**SAP9 (Secreted aspartic protease 9) in Candida albicans**

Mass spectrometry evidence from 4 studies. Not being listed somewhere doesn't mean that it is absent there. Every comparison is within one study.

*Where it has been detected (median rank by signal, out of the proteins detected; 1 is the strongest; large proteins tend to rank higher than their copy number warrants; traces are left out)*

- cultured cells; rank 1100 of 3600 (3 studies, 520 to 1500)
- bone marrow-derived macrophages (Mus musculus with Candida albicans); rank 5000 of 9300 (1 study)

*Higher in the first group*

- Candida albicans SC5314 cells | Lee medium vs YNB minimal medium | 2.3-fold (n=4)